== Alyref – THO complex subunit 4 in Mus musculus (entries 1 to 190 of 381) ==

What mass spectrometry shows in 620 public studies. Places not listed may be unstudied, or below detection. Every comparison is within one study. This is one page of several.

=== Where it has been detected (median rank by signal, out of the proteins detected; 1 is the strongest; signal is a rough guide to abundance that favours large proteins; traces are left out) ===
splenic marginal zone B cells	#87 of 4900 (1 study)
marginal zone B cells	#87 of 4900 (1 study)
pancreatic cancer cells	#120 of 7100 (1 study)
pluripotent stem cells	#210 of 7000 (1 study)
spermatocytes	#220 of 7000 (1 study)
lung adenocarcinoma cells	#200 of 5500 (1 study)
cortical cultures	#93 of 1100 (1 study)
Hoxb8 progenitor cells	#210 of 4800 (1 study)
Hepa 1-6 cells	#250 of 6100 (2 studies, 240 to 260)
spleen B cells	#260 of 5900 (2 studies, 210 to 310)
intestinal crypts	#220 of 4100 (1 study)
hepatoma cells	#320 of 8600 (1 study)
CD4+ T cells	#300 of 7100 (5 studies, 280 to 1700)
retinal progenitor cells	#250 of 4700 (1 study)
CD8+ T cells	#310 of 6700 (12 studies, middle half 290 to 380)
Neuro-2a cells	#320 of 6900 (3 studies, 140 to 1100)
B cells	#320 of 6000 (3 studies, 280 to 2800)
thymus	#360 of 7800 (3 studies, 310 to 610)
cortical GFP-negative cells	#270 of 3900 (2 studies, 250 to 280)
cecal contents (microbial community with Mus musculus)	#180 of 1800 (1 study)
IMG microglial cells	#380 of 7700 (2 studies, 290 to 480)
mast cells	#360 of 6600 (1 study)
pre-B cells	#250 of 3100 (1 study)
Hoxb8-derived neutrophils	#290 of 3900 (1 study)
CGR8 cells	#360 of 6000 (1 study)
MutuDC cells	#380 of 6400 (1 study)
round spermatids	#380 of 6100 (2 studies, 300 to 450)
lineage-negative bone marrow cells	#310 of 4000 (1 study)
pelvis	#390 of 6100 (1 study)
peritoneal exudate cells	#350 of 4700 (1 study)
AML cells	#400 of 5600 (1 study)
bone marrow inflammatory monocytes	#440 of 6700 (1 study)
Ba/F3 cells	#380 of 4900 (3 studies, 380 to 520)
forearm bone	#440 of 6400 (1 study)
fetal liver HSPCs	#340 of 3800 (1 study)
activated CD4+ T cells	#380 of 4600 (2 studies, 370 to 390)
Renca cells	#170 of 920 (1 study)
T cells	#410 of 5100 (4 studies, 180 to 1200)
forebrain excitatory neurons	#400 of 4700 (1 study)
pancreatic epithelial cells	#430 of 5400 (1 study)
rod photoreceptors	#190 of 1100 (1 study)
kidney abscess (Mus musculus with Staphylococcus aureus)	#270 of 2100 (1 study)
primary myoblasts	#380 of 4100 (1 study)
MEF cells	#430 of 5100 (1 study)
Paneth cells (Mus musculus with Salmonella enterica)	#420 of 4600 (1 study)
femur	#380 of 3700 (2 studies, 320 to 430)
bone marrow	#500 of 6200 (3 studies, 480 to 1900)
cytotoxic T cells	#510 of 6600 (5 studies, 470 to 620)
activated splenocytes	#450 of 5000 (1 study)
calvaria	#430 of 4600 (1 study)
Paneth cells	#440 of 4600 (1 study)
leukemia stem cells	#510 of 6100 (2 studies, 220 to 790)
NIH-3T3 cells	#480 of 5300 (6 studies, 200 to 1300)
abscess interface (Mus musculus with Staphylococcus aureus)	#310 of 2200 (1 study)
hematopoietic progenitor cells	#540 of 6600 (1 study)
BMA3.1A7 cells	#490 of 5500 (1 study)
head	#520 of 5800 (1 study)
small cell lung cancer cells	#520 of 5700 (1 study)
γδT17 cells	#540 of 6100 (1 study)
renal proximal tubule cells	#310 of 2000 (1 study)
CLU177 cells	#440 of 4100 (1 study)
blood progenitor cells	#630 of 8300 (1 study)
intestinal epithelial cells	#590 of 7300 (1 study)
muscle stem cells	#560 of 5900 (2 studies, 540 to 580)
blood myeloid cells	#570 of 6000 (1 study)
gastruloids	#550 of 5500 (1 study)
spermatogonia	#580 of 5900 (2 studies, 220 to 940)
C2C12 cells	#590 of 6100 (2 studies, 470 to 700)
splenic CD4+ T cells	#310 of 1700 (1 study)
LSK hematopoietic stem and progenitor cells	#300 of 1500 (1 study)
embryonic stem cells	#540 of 5000 (20 studies, middle half 320 to 620)
mIMCD-3 cells	#550 of 5100 (2 studies, 430 to 670)
embryonic fibroblasts	#580 of 5500 (23 studies, middle half 390 to 960)
immortalized bone marrow-derived macrophages	#540 of 4800 (4 studies, 270 to 990)
embryo	#600 of 5700 (1 study)
MC3T3 cells	#180 of 480 (1 study)
dorsal root ganglion macrophages	#350 of 1900 (1 study)
aortic root	#400 of 2400 (1 study)
EpH4 cells	#350 of 1800 (1 study)
retina	#540 of 4400 (13 studies, middle half 270 to 930)
J774A.1 cells	#630 of 5900 (1 study)
3T3-L1 adipocytes	#450 of 3000 (1 study)
Th2 cells	#700 of 7200 (2 studies, 110 to 1300)
AML12 cells	#530 of 4100 (1 study)
spinal cord macrophages	#790 of 8400 (1 study)
Y1 cells	#510 of 3400 (1 study)
activated B cells	#770 of 7800 (2 studies, 500 to 1000)
cortical neurons	#650 of 5500 (7 studies, 370 to 1200)
neural stem cells	#530 of 3700 (4 studies, 200 to 820)
intestine	#770 of 7600 (3 studies, 380 to 2700)
peritoneal mast cells	#600 of 4700 (1 study)
T-cell blasts	#570 of 4100 (1 study)
tail tendon	#430 of 2300 (1 study)
intestinal organoids	#650 of 5300 (2 studies, 640 to 660)
lung endothelial cells	#270 of 900 (1 study)
kidney cortex	#380 of 1800 (1 study)
kidney medullary cells	#590 of 4200 (1 study)
hematopoietic stem cells	#360 of 1500 (3 studies, 310 to 500)
lung tumor	#680 of 5500 (1 study)
spleen	#740 of 6600 (11 studies, middle half 460 to 950)
KP-1 cells	#550 of 3600 (1 study)
cone photoreceptors	#310 of 1100 (1 study)
bone marrow monocytes	#590 of 4100 (1 study)
microglia	#710 of 6000 (9 studies, middle half 310 to 890)
blastocyst	#620 of 4400 (3 studies, 360 to 1100)
pulmonary artery smooth muscle cells	#440 of 2200 (1 study)
Pfa1 embryonic fibroblasts	#410 of 1900 (1 study)
cultured microglia	#800 of 7000 (1 study)
BV-2 cells	#770 of 6200 (3 studies, 610 to 1200)
paw skin	#820 of 6900 (2 studies, 810 to 830)
splenic red pulp macrophages	#800 of 6400 (1 study)
testis	#800 of 6600 (6 studies, 460 to 1300)
brain endothelial cells	#740 of 5500 (3 studies, 440 to 1300)
astrocytes	#830 of 6800 (2 studies, 480 to 1200)
cecal submucosal edema	#460 of 2100 (1 study)
peritoneal macrophages	#840 of 6800 (1 study)
spinal cord stem cell cultures	#720 of 4900 (1 study)
calvarial osteoblasts	#720 of 4800 (1 study)
pancreatic cancer organoids	#740 of 5100 (1 study)
Hoxb8-derived macrophages	#750 of 5100 (2 studies, 690 to 800)
cardiac outflow tract	#830 of 6200 (1 study)
cerebellum	#710 of 4500 (10 studies, middle half 570 to 930)
pancreas	#890 of 7000 (3 studies, 250 to 1100)
RAW264.7 cells	#770 of 5100 (4 studies, 530 to 1200)
bone marrow neutrophils	#690 of 4000 (3 studies, 320 to 2300)
macrophages	#810 of 5500 (2 studies, 790 to 840)
posterior presomitic mesoderm	#970 of 7400 (1 study)
hepatocytes	#920 of 6600 (3 studies, 590 to 2300)
lymph node T cells	#950 of 7000 (1 study)
immortalized macrophages	#670 of 3400 (2 studies, 560 to 780)
naive CD8+ T cells	#790 of 4700 (2 studies, 600 to 980)
anterior presomitic mesoderm	#1000 of 7500 (1 study)
somites	#1000 of 7500 (1 study)
tenocytes	#910 of 6200 (1 study)
naive CD4+ T cells	#690 of 3500 (4 studies, 380 to 1200)
mini-oocytes	#930 of 6000 (1 study)
pancreatic islets	#930 of 5900 (5 studies, 250 to 2000)
ovary	#1000 of 6900 (2 studies)
muscle satellite cells	#640 of 2700 (1 study)
large intestine	#1100 of 7300 (1 study)
cecum	#810 of 4200 (1 study)
cochlea	#480 of 1500 (1 study)
glomerulus	#820 of 4200 (5 studies, 540 to 1400)
neural progenitor cells	#620 of 2400 (3 studies, 590 to 740)
activated T cells	#610 of 2300 (1 study)
dorsal root ganglion	#1000 of 6600 (2 studies, 800 to 1300)
monocytic MDSCs	#570 of 1900 (1 study)
skin	#690 of 2600 (4 studies, 630 to 760)
KPK cells	#830 of 3700 (1 study)
RIL-175 cells	#600 of 1900 (1 study)
mixed forebrain culture	#800 of 3300 (1 study)
colon	#850 of 3700 (10 studies, middle half 790 to 1100)
cortical neurons (Mus musculus with West Nile virus)	#990 of 4800 (1 study)
colon (Mus musculus with Citrobacter rodentium)	#990 of 4700 (1 study)
thoracic aorta	#1300 of 7900 (1 study)
bEnd.3 cells	#1100 of 5300 (2 studies, 710 to 1400)
oocytes	#870 of 3600 (3 studies, 560 to 2000)
neuroblastoma tumor	#1300 of 8200 (2 studies)
E0771 cells	#1100 of 6000 (1 study)
soleus muscle	#1000 of 4800 (5 studies, 620 to 1700)
C2C12 myoblasts	#610 of 1700 (1 study)
TtT/GF cells	#660 of 2000 (1 study)
sublingual gland	#930 of 3900 (1 study)
lung	#1200 of 6000 (16 studies, middle half 710 to 1900)
small intestine	#1200 of 6000 (2 studies, 830 to 1600)
gonadal white adipocytes	#1400 of 7600 (1 study)
small intestine epithelium	#1000 of 4200 (2 studies, 620 to 1400)
muscle-tendon junction	#920 of 3400 (1 study)
prostate	#880 of 3100 (2 studies, 820 to 940)
brainstem	#1100 of 5000 (2 studies, 1100 to 1200)
aorta	#1000 of 4000 (4 studies, 600 to 1800)
stomach	#1400 of 7700 (3 studies, 790 to 1600)
C2C12 myotubes	#1200 of 5400 (2 studies, 960 to 1400)
fibroblasts	#1500 of 7900 (1 study)
inhibitory forebrain neurons	#1000 of 3800 (1 study)
skeletal muscle endothelial cells	#480 of 810 (1 study)
tendon	#1000 of 3600 (1 study)
hippocampal neurons	#1500 of 7300 (2 studies, 950 to 2000)
lens	#970 of 3100 (2 studies, 840 to 1100)
colon epithelial cells	#1400 of 5800 (4 studies, 580 to 2000)
bone marrow-derived macrophages	#1400 of 6100 (9 studies, middle half 1000 to 1600)
cerebral cortex	#1400 of 6300 (11 studies, middle half 1200 to 1900)
kidney	#1300 of 5500 (20 studies, middle half 960 to 2100)
Hoxb8-FL cells	#920 of 2600 (1 study)
hypothalamus	#1400 of 6200 (6 studies, 1300 to 2100)
epididymal white adipose tissue	#1300 of 4800 (3 studies, 870 to 1500)
B16 cells	#1400 of 5600 (1 study)
ML-1 cells	#1600 of 7000 (1 study)
B16-F10 cells	#1600 of 7400 (1 study)
spleen T cells	#1100 of 3300 (1 study)